# PC 38:0

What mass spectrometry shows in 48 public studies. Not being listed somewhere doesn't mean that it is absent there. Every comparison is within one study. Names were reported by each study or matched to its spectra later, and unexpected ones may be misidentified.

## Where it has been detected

blood plasma (Homo sapiens); 5 studies
liver (Mus musculus); 5 studies
blood serum (Homo sapiens); 4 studies
brain (Mus musculus); 3 studies
blood serum (Mus musculus); 3 studies
blood plasma (Mus musculus); 3 studies
blood serum (Rattus norvegicus); 3 studies
sciatic nerve (Mus musculus); 2 studies
skeletal muscle (Mus musculus); 2 studies
blood plasma (Rattus norvegicus); 2 studies
blood serum (Bos taurus); 1 study
skeletal muscle (Danio rerio); 1 study
urine (Homo sapiens); 1 study
GSC 8-11 cells (Homo sapiens); 1 study
melanoma xenograft tumor (Homo sapiens with Mus musculus); 1 study
esophagus (Homo sapiens); 1 study
22Rv1 cells (Homo sapiens); 1 study
induced pluripotent stem cells (Homo sapiens); 1 study
pluripotent stem cells (Homo sapiens); 1 study
definitive endoderm (Homo sapiens); 1 study
anterior foregut endoderm (Homo sapiens); 1 study
lung progenitor cells (Homo sapiens); 1 study
brain organoids (Homo sapiens); 1 study
HEK293T cells (Homo sapiens); 1 study
HCT116 spheroids (Homo sapiens); 1 study
HT-29 spheroids (Homo sapiens); 1 study
feces (Homo sapiens); 1 study
MIA PaCa-2 cells (Homo sapiens); 1 study
retina (Mus musculus); 1 study
epididymal adipose tissue (Mus musculus); 1 study
cerebral cortex (Mus musculus); 1 study
RAW264.7 cells (Mus musculus); 1 study
kidney (Mus musculus); 1 study
entorhinal cortex (Mus musculus); 1 study
primary visual cortex (Mus musculus); 1 study
lung airways (Mus musculus); 1 study
spinal cord (Mus musculus); 1 study
lung (Mus musculus); 1 study
mPDAC1 cells (Mus musculus); 1 study
pancreatic cancer cells (Mus musculus); 1 study
supraspinatus muscle (Rattus norvegicus); 1 study
distal colon (Rattus norvegicus); 1 study
heart (Rattus norvegicus); 1 study
kidney (Rattus norvegicus); 1 study
lung (Rattus norvegicus); 1 study
liver (Rattus norvegicus); 1 study
cultured cells (Trypanosoma brucei brucei); 1 study

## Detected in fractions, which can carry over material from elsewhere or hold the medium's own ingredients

endometrial mesenchymal stem cells, culture medium (Homo sapiens); 1 study
RAW264.7 cells, dense microsomes (Mus musculus); 1 study
RAW264.7 cells, mitochondria (Mus musculus); 1 study
RAW264.7 cells, nucleus (Mus musculus); 1 study
RAW264.7 cells, plasma membrane (Mus musculus); 1 study
skeletal muscle, mitochondria (Mus musculus); 1 study

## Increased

LCT-MCT ketogenic diet vs control diet, in plasma of mice bearing A375 human melanoma xenografts: 1.5-fold (n=10)
long-chain triglyceride ketogenic diet vs control diet, in plasma of mice bearing WM3000 human melanoma xenografts: 1.8-fold (n=12)
LCT-MCT ketogenic diet vs control diet, in plasma of mice bearing WM3000 human melanoma xenografts: 1.8-fold (n=12)
long-chain triglyceride ketogenic diet vs control diet, in plasma of mice bearing WM3311 human melanoma xenografts: 2.1-fold (n=10); this study has 3 more such comparisons
Cre-positive (Myrf loss) vs Cre-negative, 6 weeks after tamoxifen, in brain of Plp1-iCKO-Myrf mice: 4.1-fold (n=3)
Cre-positive (Myrf loss) vs Cre-negative, 12 weeks after tamoxifen, in brain of Plp1-iCKO-Myrf mice: 3.4-fold (n=5)
PTEN, TP53, CDKN2A and CDKN2B knockout vs wild type, both 4 months old, in human iPSC-derived brain organoids: 1.7-fold (n=5)
esophageal adenocarcinoma vs healthy normal esophagus, in esophageal biopsy tissue from patients: 3.6-fold (n=10)

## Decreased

Sob-AM2 chow vs control chow in Cre-positive mice, 12 weeks after tamoxifen, in brain of Plp1-iCKO-Myrf mice: 1.6-fold (n=8)
aged (112 weeks) vs young (8 weeks), in cerebral cortex of male C57BL/6J mice: 6.1-fold (n=5)
cerulenin (IC50, 48 h) vs control, in human HCT 116 colorectal cancer spheroids: 2.3-fold (n=5)
alpha-eleostearic acid (50 uM, 24 h) vs vehicle, in TIFM, in mouse pancreatic ductal adenocarcinoma mPDAC1 cells cultured in tumor interstitial fluid medium (TIFM): 1.6-fold (n=3)
alpha-eleostearic acid (50 uM, 24 h) vs vehicle, in TIFM plus arginine, in mouse pancreatic ductal adenocarcinoma mPDAC1 cells cultured in TIFM supplemented with arginine (1.149 mM): 1.6-fold (n=3)
tung oil-BSA vs fatty acid-free BSA, cells in TIFM, in mouse mPDAC1 pancreatic cancer cells cultured in TIFM (tumor interstitial fluid medium): 3.1-fold (n=3)
arginine supplementation (1.149 mM) vs none, in TIFM with lipid-replete serum, in KrasG12D; Trp53-null mouse pancreatic ductal adenocarcinoma cells (mPDAC1) cultured in TIFM supplemented with 1.149 mM arginine vs KrasG12D; Trp53-null mouse pancreatic ductal adenocarcinoma cells (mPDAC1) cultured in TIFM: 1.6-fold (n=3)
aged (112 weeks) vs young (8 weeks), in femoral muscle of male C57BL/6J mice: 1.9-fold (n=5)
Cre-positive (Myrf loss) vs Cre-negative, 12 weeks after tamoxifen, in spinal cord of Plp1-iCKO-Myrf mice: 8.6-fold (n=5)